rab4b (Ras-related protein Rab-4B), Danio rerio [Q68EK7]

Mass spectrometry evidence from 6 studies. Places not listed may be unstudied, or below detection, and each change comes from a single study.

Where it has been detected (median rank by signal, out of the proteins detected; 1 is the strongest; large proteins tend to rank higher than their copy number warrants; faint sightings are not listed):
  larva; rank 2100 of 6000 (1 study)
  PAC2 cells; rank 3200 of 6400 (1 study)
  sperm; rank 2900 of 4700 (1 study)
  atrium; rank 3300 of 5300 (1 study)
  ventricle; rank 3300 of 5000 (1 study)
  liver; rank 3500 of 5200 (1 study)
  larval trunk; rank 4200 of 6800 (1 study)